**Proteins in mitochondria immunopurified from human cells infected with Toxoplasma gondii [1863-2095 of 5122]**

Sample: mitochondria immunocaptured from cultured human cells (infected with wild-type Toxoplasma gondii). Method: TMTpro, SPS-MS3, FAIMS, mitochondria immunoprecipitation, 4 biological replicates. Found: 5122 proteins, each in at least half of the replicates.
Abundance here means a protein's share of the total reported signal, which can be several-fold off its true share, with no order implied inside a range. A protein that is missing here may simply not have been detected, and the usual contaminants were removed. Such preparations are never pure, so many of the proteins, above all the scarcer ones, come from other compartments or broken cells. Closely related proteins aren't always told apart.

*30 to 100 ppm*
gene	accession	description	organism	usual location
AADAT	Q8N5Z0	Kynurenine/alpha-aminoadipate aminotransferase, mitochondrial	Homo sapiens	mitochondrion
ACADL	P28330	Long-chain specific acyl-CoA dehydrogenase, mitochondrial	Homo sapiens	mitochondrion
AKAP8L	Q9ULX6	A-kinase anchor protein 8-like	Homo sapiens	nucleus and pml body
ALG1	Q9BT22	Chitobiosyldiphosphodolichol beta-mannosyltransferase	Homo sapiens	endoplasmic reticulum
API5	Q9BZZ5	Apoptosis inhibitor 5	Homo sapiens	nucleus and cytoplasm
APOO	Q9BUR5	MICOS complex subunit MIC26	Homo sapiens	mitochondrion and secreted
ARFGAP1	Q8N6T3	ADP-ribosylation factor GTPase-activating protein 1	Homo sapiens	cytoplasm and Golgi
ARL2	P36404	ADP-ribosylation factor-like protein 2	Homo sapiens	mitochondrion and cytoplasm
ASPM	Q8IZT6	Abnormal spindle-like microcephaly-associated protein	Homo sapiens	cytoplasm and cytoskeleton
ATP13A1	Q9HD20	Endoplasmic reticulum transmembrane helix translocase	Homo sapiens	endoplasmic reticulum
ATP2B1	P20020	Plasma membrane calcium-transporting ATPase 1	Homo sapiens	cell membrane and basolateral cell membrane
ATRX	P46100	Transcriptional regulator ATRX	Homo sapiens	nucleus and chromosome
BCAR3	O75815	Breast cancer anti-estrogen resistance protein 3	Homo sapiens	cytoplasm and cell junction
BCS1L	Q9Y276	Mitochondrial chaperone BCS1	Homo sapiens	mitochondrion
BLM	P54132	RecQ-like DNA helicase BLM	Homo sapiens	nucleus
BNIP3	Q12983	BCL2/adenovirus E1B 19 kDa protein-interacting protein 3	Homo sapiens	mitochondrion
BOD1L1	Q8NFC6	Biorientation of chromosomes in cell division protein 1-like 1	Homo sapiens	chromosome
BOLA1	Q9Y3E2	BolA-like protein 1	Homo sapiens	mitochondrion
BUD13	Q9BRD0	BUD13 homolog	Homo sapiens	nucleus
CBX5	P45973	Chromobox protein homolog 5	Homo sapiens	nucleus and chromosome
CCDC34	Q96HJ3	Coiled-coil domain-containing protein 34	Homo sapiens	cell projection and cilium
CCP110	O43303	Centriolar coiled-coil protein of 110 kDa	Homo sapiens	cytoplasm and cytoskeleton
CD2BP2	O95400	CD2 antigen cytoplasmic tail-binding protein 2	Homo sapiens	cytoplasm and nucleus
CD55	P08174	Complement decay-accelerating factor	Homo sapiens	cell membrane and secreted
CDC73	Q6P1J9	Parafibromin	Homo sapiens	nucleus
CDCA3	Q99618	Cell division cycle-associated protein 3	Homo sapiens	cytoplasm and cytosol
CDCA5	Q96FF9	Sororin	Homo sapiens	nucleus and chromosome
CEP164	Q9UPV0	Centrosomal protein of 164 kDa	Homo sapiens	cytoplasm and cytoskeleton
CEP170B	Q9Y4F5	Centrosomal protein of 170 kDa protein B	Homo sapiens	cytoplasm and cytoskeleton
CEP44	Q9C0F1	Centrosomal protein of 44 kDa	Homo sapiens	cytoplasm and cytoskeleton
CHP1	Q99653	Calcineurin B homologous protein 1	Homo sapiens	nucleus and cytoplasm
CISD3	P0C7P0	CDGSH iron-sulfur domain-containing protein 3, mitochondrial	Homo sapiens	mitochondrion
CNBP	P62633	CCHC-type zinc finger nucleic acid binding protein	Homo sapiens	nucleus and cytoplasm
COBL	O75128	Protein cordon-bleu	Homo sapiens	cell membrane and cytoplasm
COL7A1	Q02388	Collagen alpha-1(VII) chain	Homo sapiens	secreted and extracellular space
COQ4	Q9Y3A0	Ubiquinone biosynthesis protein COQ4 homolog, mitochondrial	Homo sapiens	mitochondrion
CRELD2	Q6UXH1	Protein disulfide isomerase CRELD2	Homo sapiens	endoplasmic reticulum
CRTAP	O75718	Cartilage-associated protein	Homo sapiens	secreted and extracellular space
CTSL	P07711	Procathepsin L	Homo sapiens	lysosome and apical cell membrane
DCAKD	Q8WVC6	Dephospho-CoA kinase domain-containing protein	Homo sapiens	
DDX42	Q86XP3	ATP-dependent RNA helicase DDX42	Homo sapiens	cytoplasm and nucleus
DDX54	Q8TDD1	ATP-dependent RNA helicase DDX54	Homo sapiens	nucleus and nucleolus
DHTKD1	Q96HY7	2-oxoadipate dehydrogenase complex component E1	Homo sapiens	mitochondrion
DHX35	Q9H5Z1	Probable ATP-dependent RNA helicase DHX35	Homo sapiens	
DHX36	Q9H2U1	ATP-dependent DNA/RNA helicase DHX36	Homo sapiens	nucleus and cytoplasm
DIAPH1	O60610	Protein diaphanous homolog 1	Homo sapiens	cell membrane and cell projection
DMAP1	Q9NPF5	DNA methyltransferase 1-associated protein 1	Homo sapiens	nucleus and cytoplasm
DNAJC10	Q8IXB1	DnaJ homolog subfamily C member 10	Homo sapiens	endoplasmic reticulum
DNASE2	O00115	Deoxyribonuclease-2-alpha	Homo sapiens	lysosome
DPF2	Q92785	Zinc finger protein ubi-d4	Homo sapiens	nucleus and cytoplasm
DST	Q03001	Dystonin	Homo sapiens	cytoplasm and cytoskeleton
EBNA1BP2	Q99848	Probable rRNA-processing protein EBP2	Homo sapiens	nucleus and nucleolus
ECE1	P42892	Endothelin-converting enzyme 1	Homo sapiens	cell membrane
EGFR	P00533	Epidermal growth factor receptor	Homo sapiens	cell membrane and endoplasmic reticulum
EHMT1	Q9H9B1	Histone-lysine N-methyltransferase EHMT1	Homo sapiens	nucleus and chromosome
EIF3I	Q13347	Eukaryotic translation initiation factor 3 subunit I	Homo sapiens	cytoplasm
EIF4E	P06730	Eukaryotic translation initiation factor 4E	Homo sapiens	cytoplasm and p-body
EIF4G1	Q04637	Eukaryotic translation initiation factor 4 gamma 1	Homo sapiens	cytoplasm and nucleus
EXOSC10	Q01780	Exosome complex component 10	Homo sapiens	cytoplasm and nucleus
FAM111B	Q6SJ93	Serine protease FAM111B	Homo sapiens	
FASTKD2	Q9NYY8	FAST kinase domain-containing protein 2, mitochondrial	Homo sapiens	mitochondrion
FBXO28	Q9NVF7	F-box only protein 28	Homo sapiens	chromosome and centromere
FIS1	Q9Y3D6	Mitochondrial fission 1 protein	Homo sapiens	mitochondrion and peroxisome
FLII	Q13045	Protein flightless-1 homolog	Homo sapiens	nucleus and cytoplasm
FPGS	Q05932	Folylpolyglutamate synthase, mitochondrial	Homo sapiens	mitochondrion and cytoplasm
GLA	P06280	Alpha-galactosidase A	Homo sapiens	lysosome
GNS	P15586	N-acetylglucosamine-6-sulfatase	Homo sapiens	lysosome
GORASP2	Q9H8Y8	Golgi reassembly-stacking protein 2	Homo sapiens	Golgi and endoplasmic reticulum
GOSR2	O14653	Golgi SNAP receptor complex member 2	Homo sapiens	Golgi and endoplasmic reticulum
GPAT4	Q86UL3	Glycerol-3-phosphate acyltransferase 4	Homo sapiens	endoplasmic reticulum
GRHPR	Q9UBQ7	Glyoxylate reductase/hydroxypyruvate reductase	Homo sapiens	
GRN	P28799	Progranulin	Homo sapiens	secreted and lysosome
HIGD1A	Q9Y241	HIG1 domain family member 1A, mitochondrial	Homo sapiens	mitochondrion
HLA-C	P10321	HLA class I histocompatibility antigen, C alpha chain	Homo sapiens	cell membrane and endoplasmic reticulum
HNRNPUL2	Q1KMD3	Heterogeneous nuclear ribonucleoprotein U-like protein 2	Homo sapiens	nucleus
HSP90AB2P	Q58FF8	Putative heat shock protein HSP 90-beta 2	Homo sapiens	cytoplasm
IMMP2L	Q96T52	Mitochondrial inner membrane protease subunit 2	Homo sapiens	mitochondrion
IPPK	Q9H8X2	Inositol-pentakisphosphate 2-kinase	Homo sapiens	cytoplasm and nucleus
ISOC2	Q96AB3	Isochorismatase domain-containing protein 2	Homo sapiens	cytoplasm and nucleus
ITGA5	P08648	Integrin alpha-5	Homo sapiens	cell membrane and cell junction
ITPR3	Q14573	Inositol 1,4,5-trisphosphate-gated calcium channel ITPR3	Homo sapiens	endoplasmic reticulum and cytoplasmic vesicle
KIAA0753	Q2KHM9	Protein moonraker	Homo sapiens	cytoplasm and cytoskeleton
KIF18B	Q86Y91	Kinesin-like protein KIF18B	Homo sapiens	nucleus and cytoplasm
KIF5B	P33176	Kinesin-1 heavy chain	Homo sapiens	cytoplasm and cytoskeleton
KLF12	Q9Y4X4	Krueppel-like factor 12	Homo sapiens	nucleus
KLF5	Q13887	Krueppel-like factor 5	Homo sapiens	nucleus
KNSTRN	Q9Y448	Small kinetochore-associated protein	Homo sapiens	nucleus and chromosome
KYAT3	Q6YP21	Kynurenine--oxoglutarate transaminase 3	Homo sapiens	
LGMN	Q99538	Legumain	Homo sapiens	lysosome
LMAN2	Q12907	Vesicular integral-membrane protein VIP36	Homo sapiens	endoplasmic reticulum and Golgi
LRRC47	Q8N1G4	Leucine-rich repeat-containing protein 47	Homo sapiens	
LSM12	Q3MHD2	Protein LSM12	Homo sapiens	cytoplasm
MBD3	K7EIE8	Methyl-CpG binding domain protein 3	Homo sapiens	
MED19	A0JLT2	Mediator of RNA polymerase II transcription subunit 19	Homo sapiens	nucleus
MED4	Q9NPJ6	Mediator of RNA polymerase II transcription subunit 4	Homo sapiens	nucleus
MED8	Q96G25	Mediator of RNA polymerase II transcription subunit 8	Homo sapiens	nucleus
MIA2	Q96PC5	Melanoma inhibitory activity protein 2	Homo sapiens	endoplasmic reticulum
MICU2	Q8IYU8	Calcium uptake protein 2, mitochondrial	Homo sapiens	mitochondrion
MLYCD	O95822	Malonyl-CoA decarboxylase, mitochondrial	Homo sapiens	cytoplasm and mitochondrion
MMAA	Q8IVH4	Methylmalonic aciduria type A protein, mitochondrial	Homo sapiens	mitochondrion and cytoplasm
MRI1	Q9BV20	Methylthioribose-1-phosphate isomerase	Homo sapiens	nucleus and cytoplasm
MRPS33	Q9Y291	Small ribosomal subunit protein mS33	Homo sapiens	mitochondrion
MTCH2	E9PIE4	Mitochondrial carrier homolog 2	Homo sapiens	
MTG1	Q9BT17	Mitochondrial ribosome-associated GTPase 1	Homo sapiens	mitochondrion
NAP1L4	Q99733	Nucleosome assembly protein 1-like 4	Homo sapiens	nucleus and cytoplasm
NARS2	Q96I59	Asparaginyl-tRNA synthetase	Homo sapiens	mitochondrion
NECTIN3	Q9NQS3	Nectin-3	Homo sapiens	cell membrane and postsynaptic cell membrane
NET1	Q7Z628	Neuroepithelial cell-transforming gene 1 protein	Homo sapiens	cytoplasm and nucleus
NKRF	O15226	NF-kappa-B-repressing factor	Homo sapiens	nucleus and nucleolus
NKX2-5	P52952	Homeobox protein Nkx-2.5	Homo sapiens	nucleus
NOP58	Q9Y2X3	Nucleolar protein 58	Homo sapiens	nucleus and nucleolus
NPR3	P17342	Atrial natriuretic peptide receptor 3	Homo sapiens	cell membrane
NSD1	Q96L73	Histone-lysine N-methyltransferase, H3 lysine-36 specific	Homo sapiens	nucleus and chromosome
NSUN4	Q96CB9	5-cytosine rRNA methyltransferase NSUN4	Homo sapiens	mitochondrion
OLFM1	Q99784	Noelin	Homo sapiens	secreted and synapse
OMA1	Q96E52	Metalloendopeptidase OMA1, mitochondrial	Homo sapiens	mitochondrion
PACSIN3	Q9UKS6	Protein kinase C and casein kinase substrate in neurons protein 3	Homo sapiens	cytoplasm and cell membrane
PCBD2	Q9H0N5	Pterin-4-alpha-carbinolamine dehydratase 2	Homo sapiens	
PCNA	P12004	Proliferating cell nuclear antigen	Homo sapiens	nucleus
PDAP1	Q13442	28 kDa heat- and acid-stable phosphoprotein	Homo sapiens	
PET100	P0DJ07	Protein PET100 homolog, mitochondrial	Homo sapiens	membrane and mitochondrion
PET117	Q6UWS5	Protein PET117 homolog, mitochondrial	Homo sapiens	mitochondrion
PINX1	Q96BK5	PIN2/TERF1-interacting telomerase inhibitor 1	Homo sapiens	nucleus and nucleolus
PLAUR	Q03405	Urokinase plasminogen activator surface receptor	Homo sapiens	cell membrane and cell projection
PNKD	Q8N490	Probable thioesterase PNKD	Homo sapiens	cell membrane and mitochondrion
POC5	Q8NA72	Centrosomal protein POC5	Homo sapiens	cytoplasm and cytoskeleton
POLE3	Q9NRF9	DNA polymerase epsilon subunit 3	Homo sapiens	nucleus
PRAF2	O60831	PRA1 family protein 2	Homo sapiens	endosome membrane
PRKDC	P78527	DNA-dependent protein kinase catalytic subunit	Homo sapiens	nucleus and nucleolus
PRKRIP1	Q9H875	PRKR-interacting protein 1	Homo sapiens	nucleus and nucleolus
PRORP	O15091	Mitochondrial ribonuclease P catalytic subunit	Homo sapiens	mitochondrion
PSMA2	P25787	Proteasome subunit alpha type-2	Homo sapiens	cytoplasm and nucleus
PSMA7	O14818	Proteasome subunit alpha type-7	Homo sapiens	cytoplasm and nucleus
PSMC5	P62195	26S proteasome regulatory subunit 8	Homo sapiens	cytoplasm and nucleus
PTPRF	P10586	Receptor-type tyrosine-protein phosphatase F	Homo sapiens	membrane
RAB13	P51153	Ras-related protein Rab-13	Homo sapiens	cell membrane and cytoplasmic vesicle membrane
RAB21	Q9UL25	Ras-related protein Rab-21	Homo sapiens	endoplasmic reticulum and Golgi
RANBP1	P43487	Ran-specific GTPase-activating protein	Homo sapiens	
RBBP4	Q09028	Histone-binding protein RBBP4	Homo sapiens	nucleus and chromosome
RBM34	P42696	RNA-binding protein 34	Homo sapiens	nucleus and nucleolus
RBM4	Q9BWF3	RNA-binding protein 4	Homo sapiens	nucleus and nucleolus
RBM42	Q9BTD8	RNA-binding protein 42	Homo sapiens	nucleus and cytoplasm
RBMX2	Q9Y388	RNA-binding motif protein, X-linked 2	Homo sapiens	nucleus
REEP4	Q9H6H4	Receptor expression-enhancing protein 4	Homo sapiens	endoplasmic reticulum
REEP5	Q00765	Receptor expression-enhancing protein 5	Homo sapiens	endoplasmic reticulum and sarcoplasmic reticulum membrane
RFC1	P35251	Replication factor C subunit 1	Homo sapiens	nucleus
RFC4	P35249	Replication factor C subunit 4	Homo sapiens	nucleus
RIF1	Q5UIP0	Telomere-associated protein RIF1	Homo sapiens	nucleus and chromosome
RING1	Q06587	E3 ubiquitin-protein ligase RING1	Homo sapiens	nucleus
RNF17	Q9BXT8	RING finger protein 17	Homo sapiens	cytoplasm and nucleus
RPL27	P61353	Large ribosomal subunit protein eL27	Homo sapiens	cytoplasm and cytosol
RPS8	P62241	Small ribosomal subunit protein eS8	Homo sapiens	cytoplasm and membrane
RPUSD4	Q96CM3	Pseudouridylate synthase RPUSD4, mitochondrial	Homo sapiens	mitochondrion and nucleus
RRP15	Q9Y3B9	RRP15-like protein	Homo sapiens	
RRP1B	Q14684	Ribosomal RNA processing protein 1 homolog B	Homo sapiens	nucleus and nucleolus
RTCB	Q9Y3I0	RNA-splicing ligase RtcB homolog	Homo sapiens	nucleus and cytoplasm
S100A11	P31949	Protein S100-A11	Homo sapiens	cytoplasm and nucleus
SASS6	Q6UVJ0	Spindle assembly abnormal protein 6 homolog	Homo sapiens	cytoplasm and cytoskeleton
SCARB1	Q8WTV0	Scavenger receptor class B member 1	Homo sapiens	cell membrane and membrane
SDE2	Q6IQ49	Splicing regulator SDE2	Homo sapiens	nucleus and cytoplasm
SEC63	Q9UGP8	Translocation protein SEC63 homolog	Homo sapiens	endoplasmic reticulum
SEPTIN10	Q9P0V9	Septin-10	Homo sapiens	cytoplasm and cytoskeleton
SERBP1	Q8NC51	SERPINE1 mRNA-binding protein 1	Homo sapiens	cytoplasm and nucleus
SF3B1	O75533	Splicing factor 3B subunit 1	Homo sapiens	nucleus
SLC30A1	Q9Y6M5	Proton-coupled zinc antiporter SLC30A1	Homo sapiens	cell membrane and basolateral cell membrane
SMARCC2	Q8TAQ2	SWI/SNF complex subunit SMARCC2	Homo sapiens	nucleus
SMARCE1	Q969G3	SWI/SNF-related matrix-associated actin-dependent regulator of chromatin subfamily E member 1	Homo sapiens	nucleus
SNRNP27	Q8WVK2	U4/U6.U5 small nuclear ribonucleoprotein 27 kDa protein	Homo sapiens	nucleus
SNX3	O60493	Sorting nexin-3	Homo sapiens	early endosome and cytoplasmic vesicle
SPTBN2	O15020	Spectrin beta chain, non-erythrocytic 2	Homo sapiens	cytoplasm and cytoskeleton
SRSF5	Q13243	Serine/arginine-rich splicing factor 5	Homo sapiens	nucleus
SRSF7	Q16629	Serine/arginine-rich splicing factor 7	Homo sapiens	nucleus and cytoplasm
SRSF9	Q13242	Serine/arginine-rich splicing factor 9	Homo sapiens	nucleus
STUB1	Q9UNE7	E3 ubiquitin-protein ligase CHIP	Homo sapiens	cytoplasm and nucleus
SUPT6H	Q7KZ85	Transcription elongation factor SPT6	Homo sapiens	nucleus
TAF8	A0A0A0MRR3	Transcription initiation factor TFIID subunit 8	Homo sapiens	
TAF9	Q16594	Transcription initiation factor TFIID subunit 9	Homo sapiens	nucleus
TGGT1_200360	A0A125YRJ9	Transmembrane protein	Toxoplasma gondii	
TGGT1_209600	A0A125YSN2	Uncharacterized protein	Toxoplasma gondii	
TGGT1_218520	S7V1D9	Microneme protein MIC6	Toxoplasma gondii	
TGGT1_221660	S7ULG8	RNA helicase	Toxoplasma gondii	
TGGT1_223490	S7UWC4	Coiled-coil domain-containing protein 86	Toxoplasma gondii	
TGGT1_225050	S7UW44	Adenosylhomocysteinase	Toxoplasma gondii	
TGGT1_225930	A0A125YV67	Triosephosphate isomerase	Toxoplasma gondii	
TGGT1_230410	S7V2Y3	Peroxiredoxin PRX3	Toxoplasma gondii	
TGGT1_232230	A0A125YGX8	Ribosomal protein RPL30	Toxoplasma gondii	
TGGT1_232350	A0A125YWC8	L-lactate dehydrogenase	Toxoplasma gondii	
TGGT1_235540	A0A125YH35	Putative eukaryotic initiation factor-2 beta	Toxoplasma gondii	
TGGT1_238250	A0A125YHS1	60S ribosomal protein L36	Toxoplasma gondii	
TGGT1_240990	S7US66	K channel tetramerisation domain-containing protein	Toxoplasma gondii	
TGGT1_244110	S7UG11	Nucleosome assembly protein (Nap) protein	Toxoplasma gondii	
TGGT1_245460	S7WHE0	40S ribosomal protein S8	Toxoplasma gondii	
TGGT1_250820	S7V028	Uncharacterized protein	Toxoplasma gondii	
TGGT1_251930	A0A125YZQ9	Enoyl-acyl carrier reductase ENR	Toxoplasma gondii	
TGGT1_253430	A0A125YQ67	asparagine synthase (glutamine-hydrolyzing)	Toxoplasma gondii	
TGGT1_258850	S7W7N0	Uncharacterized protein	Toxoplasma gondii	
TGGT1_263150	A0A125YNK4	Tetratricopeptide repeat-containing protein	Toxoplasma gondii	
TGGT1_263220	S7UXZ3	Rhoptry kinase family protein ROP21	Toxoplasma gondii	
TGGT1_263440	S7UY13	Ribosome biogenesis protein NOP53	Toxoplasma gondii	
TGGT1_267740	A0A125YM99	Transmembrane protein	Toxoplasma gondii	
TGGT1_268850	A0A125YLV4	phosphopyruvate hydratase	Toxoplasma gondii	
TGGT1_275690	S7UMM6	Putative ClpB	Toxoplasma gondii	
TGGT1_280590	S7W9H1	Uncharacterized protein	Toxoplasma gondii	
TGGT1_289550	A0A125YPU8	WD domain, G-beta repeat-containing protein	Toxoplasma gondii	
TGGT1_295110	A0A125YJ16	Rhoptry protein ROP7	Toxoplasma gondii	
TGGT1_304740	S7UUU5	non-specific serine/threonine protein kinase	Toxoplasma gondii	
TGGT1_305520	A0A125YUG2	Small ribosomal subunit protein uS5	Toxoplasma gondii	
TGGT1_309810	A0A125YFT3	Ribosomal protein RPP2	Toxoplasma gondii	
TIMP2	P16035	Metalloproteinase inhibitor 2	Homo sapiens	secreted
TMCC1	O94876	Transmembrane and coiled-coil domains protein 1	Homo sapiens	endoplasmic reticulum
TMED9	Q9BVK6	Transmembrane emp24 domain-containing protein 9	Homo sapiens	endoplasmic reticulum and Golgi
TMEM11	P17152	Transmembrane protein 11, mitochondrial	Homo sapiens	mitochondrion
TMEM131	Q92545	Transmembrane protein 131	Homo sapiens	membrane
TMEM237	Q96Q45	Transmembrane protein 237	Homo sapiens	membrane and cell projection
TMF1	P82094	TATA element modulatory factor	Homo sapiens	cytoplasm and nucleus
TMX3	Q96JJ7	Protein disulfide-isomerase TMX3	Homo sapiens	endoplasmic reticulum
TNFRSF10A	O00220	Tumor necrosis factor receptor superfamily member 10A	Homo sapiens	cell membrane and membrane raft
TOR1A	O14656	Torsin-1A	Homo sapiens	endoplasmic reticulum and nucleus
TPD52L2	O43399	Tumor protein D54	Homo sapiens	
TRPS1	Q9UHF7	Zinc finger transcription factor Trps1	Homo sapiens	nucleus
UBAP2L	Q14157	Ubiquitin-associated protein 2-like	Homo sapiens	nucleus and chromosome
USP16	Q9Y5T5	Ubiquitin carboxyl-terminal hydrolase 16	Homo sapiens	nucleus and cytoplasm
UXS1	Q8NBZ7	UDP-glucuronic acid decarboxylase 1	Homo sapiens	Golgi
VAMP3	Q15836	Vesicle-associated membrane protein 3	Homo sapiens	early endosome membrane and recycling endosome membrane
VBP1	P61758	Prefoldin subunit 3	Homo sapiens	cytoplasm and nucleus
VPS72	Q15906	Vacuolar protein sorting-associated protein 72 homolog	Homo sapiens	nucleus
WDR5	P61964	WD repeat-containing protein 5	Homo sapiens	nucleus
XPO7	E7ESC6	Exportin 7	Homo sapiens	
ZBTB10	Q96DT7	Zinc finger and BTB domain-containing protein 10	Homo sapiens	nucleus
ZNF121	P58317	Zinc finger protein 121	Homo sapiens	nucleus
ZNF652	Q9Y2D9	Zinc finger protein 652	Homo sapiens	nucleus
ZNF768	Q9H5H4	Zinc finger protein 768	Homo sapiens	nucleus and chromosome
ZNHIT3	Q15649	Zinc finger HIT domain-containing protein 3	Homo sapiens	cytoplasm and nucleus